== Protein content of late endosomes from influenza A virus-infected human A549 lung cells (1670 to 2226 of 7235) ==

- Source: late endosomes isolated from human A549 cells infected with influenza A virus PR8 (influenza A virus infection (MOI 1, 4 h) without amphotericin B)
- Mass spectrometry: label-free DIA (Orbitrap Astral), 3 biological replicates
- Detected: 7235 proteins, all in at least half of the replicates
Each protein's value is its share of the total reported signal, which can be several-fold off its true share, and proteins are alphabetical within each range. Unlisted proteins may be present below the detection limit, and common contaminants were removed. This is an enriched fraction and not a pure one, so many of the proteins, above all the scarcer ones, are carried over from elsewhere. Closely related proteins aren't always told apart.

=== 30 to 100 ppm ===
A2ML1; A8K6Q8 (Transferrin receptor protein 1); ABCC10; ABCG2; ABHD14B; ABI2; ACADM; ACADVL; ACP1; ACTBL2; ACVR1; ADA; ADD1; ADH5; ADISSP; AFG3L2; AFTPH; AGFG1; AGPS; AGR2; AIMP1; AIP; AJM1.
AKR1A1; ALDH9A1; ALDOC; ALG9; ALYREF; ANP32B; ANPEP; ANXA13; AP3S1; ARAF; ARHGEF11; ARL2; ARPC1A; ARPC5L; ARRDC1; ARVCF; ASNS; ATG101; ATP11A; ATP5PB; ATP5PD; ATP7B; B3GAT3.
B3KW93 (Sodium/potassium-transporting ATPase subunit alpha); B4GAT1; BACE2; BAG3; BAG5; BCAS3; BCL2L1; BECN1; BLOC1S2; BMERB1; BMPR1A; BMPR2; BOD1L1; C1D; CA1; CAMK2D; CAPN5; CARS1; CAVIN2; CCDC134; CD38; CD9; CDC42BPB.
CDK2; CDK5; CDK5RAP3; CHIC2; CHLSN; CHMP2B; CHMP4A; CHMP5; CHPT1; CLCC1; CLDN2; CLIP1; CLTB; CMTM6; CNNM1; CNOT1; COA3; COMMD3; COMMD4; COMMD5; COMMD8; COPB1; COPG2.
COPS7A; CORO1B; COX6C; COX7A2; CPA4; CPPED1; CRTAP; CRYAB; CSE1L; CSNK1A1; CSNK1D; CSNK2A1; CSRP1; CTSF; CYCS; CYP20A1; CYP24A1; DCTN1; DCTN3; DCTPP1; DCXR; DDB2; DDX1.
DDX39A; DDX46; DDX47; DDX6; DEK; DENND10; DENND11; derp12; DGAT1; DHRS1; DHRS3; DHRS7; DHX15; DIABLO; DIAPH1; DLGAP4; DMXL2; DNAH5; DNAJA2; DNAJB14; DNAJC1; DNAJC7; DNM1.
DNM1L; DNPEP; DSTYK; DTYMK; DYNC1LI2; ECH1; EEF1E1; EHBP1; EI24; EIF2B2; EIF2S2; EIF3D; EIF3J; EIF4G1; ELOC; EMC3; EMC7; EMC8; EMG1; EMP3; ENAH; ENDOD1; EPB41.
EPG5; EPPK1; ERBB2; ERC1; ERG28; ERGIC3; EVPL; EWSR1; EXOC3; FAM120A; FAM20B; FAM234B; FAM91A1; FAR1; FARP2; FARSA; FBL; FBXL2; FBXO17; FGFR1; FGFR1OP2; FIBP; FKBP3.
FKBP8; FLCN; FOXK1; FRK; FSTL1; GABRB3; GALM; GCC1; GCLC; GEMIN5; GFPT1; GINM1; GLCE; GMPS; GNAZ; GNB4; GOLGA2; GOLGA7B; GOLGB1; GOLT1B; GOSR1; GPAA1; GPAT3.
GPAT4; GPC6; GPHN; GPR155; GPRC5B; GPRIN1; GRHPR; GSDMA; GSK3A; GSN; GSPT1; GSS; GTF2I; GULP1; H2BC11/H2BC17/H2BC3/…; HADHA; HDLBP; HEATR5B; HEBP2; HEL-176; HLA-B; HLA-C; HMGB1.
HNRNPDL; HNRNPL; HNRNPM; HNRNPR; HPS6; HSP90AB4P; HSPA4L; IDH3A; IFNGR1; IL18R1; IL6ST; ILF2; IMMT; IMPA1; IMPA2; INSR; IPO5; ITCH; ITFG1; JAGN1; JAM3; JPT2; KERA.
KHDRBS1; KIAA0528; KIF16B; LAMTOR5; LARP1; LDB3; LEMD2; LIN7A; LLGL2; LPCAT2; LRP12; LRPAP1; LRRC1; LRRC47; LSM3; LSR; LTA4H; MAD2L1; MAP2K2; MAP4K4; MATR3; MBP; MCAM.
MCM3; METAP2; METTL9; MFSD10; MFSD6; MGAT2; MID1; MINPP1; MLH1; MPP1; MRC2; MRPL11; MRPL12; MRPL45; MSH6; MSMO1; MST1R; MTHFD2; MTMR6; MUCL1; MYBBP1A; MYBPC2; MYH10.
MYL10; MYO10; MYORG; NAGPA; NDUFA4; NDUFS1; NEBL; NEMP1; NHS; NIPA2; NIT2; NKD1; NLN; NNMT; NOB1; NOMO1; NSFL1C; NUDCD1; NUDT1; NUDT21; NUMBL; NUP50; NUP98.
ORAI2; OS9; OTUB1; P4HA1; PAAF1; PACSIN2; PAK4; PALLD; PAPPA; PCBD1; PCBP1; PCM1; PDAP1; PDCD10; PDCD11; PDCD5; PDLIM5; PDLIM7; PDXK; PEX11B; PFDN2; PFDN5; PIGK.
PIGS; PIK3C3; PIK3R1; PIK3R4; PIN4; PITPNB; PKP2; PKP4; PLA2G4A; PLAUR; PLEKHH3; PLEKHM3; PLPP3; PLS1; PLXNB1; PLXND1; PPM1G; PPME1; PPP1CB; PPP1R12A; PPP3R1; PPP5C; PRDX2.
PRKACB; PRKAG1; PRKAR1A; PRKAR2A; PRPF19; PRPSAP2; PRTFDC1; PSENEN; PSMC6; PSMD12; PSMD6; PSPH; PTBP1; PTDSS2; PTER; PTK2; PTPA; PTPRG; PTPRS; PURA; PYGM; Q59E97 (Galectin); Q86X69 (Paraoxonase).
QARS1; QDPR; RAB22A; RAB24; RAB3B; RABGAP1; RAE1; RAI14; RANBP1; RANGAP1; RAP2B; RBMX; RDH10; RECQL; RFC2; RFTN1; RMC1; RNF11; RNPEP; ROCK1; RPL19; RPL28; RPL3.
RPL30; RTCB; RUFY1; RUFY2; SAMHD1; SBDS; SCN1B; SEC62; SEC63; SEH1L; SEL1L; SEMA3C; SEMA4B; SEPTIN11; SERBP1; SERPINA12; SERPINB5; SERPINB8; SET; SF3B1; SH3BP4; SLC19A2; SLC22A5.
SLC25A10; SLC25A11; SLC25A13; SLC26A2; SLC2A13; SLC30A7; SLC35A2; SLC35A3; SLC35F2; SLC36A1; SLC39A11; SLC5A3; SLC6A14; SLC6A9; SMCR8; SMU1; SNAP25; SNAP47; SNRNP200; SNRPD1; SNX27; SNX5; SORL1.
SORT1; SPART; SQLE; SRP14; SRP54; SRP9; SRPRB; SRSF3; STEAP1; STIMATE; STMN1; STS; STX5; SYNE2; SYNGR3; SYNRG; SYS1; SYTL2; TAP1; TAP2; TAX1BP3; TBC1D23; TBC1D5.
TBCA; TBCD; TBL2; TCOF1; TENM3; THBD; THBS1; THOP1; THY1; TIPRL; TLCD4; TMA7; TMED1; TMEM181; TMEM219; TMEM230; TMEM237; TMEM248; TMUB1; TNFRSF10D; TNFRSF1A; TNKS1BP1; TNNC2.
TNNT3; TNPO1; TOLLIP; TOMM5; TOMM70; TOR1AIP1; TOR1AIP2; TP53I11; TPBG; TPP1; TPP2; TPR; TPRG1L; TRANK1; TRAPPC3; TRIM28; TRIP13; TRMT112; TSPAN4; TSPAN8; TTC1; TTYH2; TUBG1.
TWF2; U2AF1; UBA2; UBE2E3; UBE2K; UBL3; UMPS; UQCRC2; USP7; VAMP8; VBP1; VEZT; VLDLR; VPS11; VPS26B; VPS4B; VRK1; WASH; WDR48; WDR77; WDR81; WLS; XPNPEP1.
XPO7; XXYLT1; YIF1A; ZDHHC18; ZW10.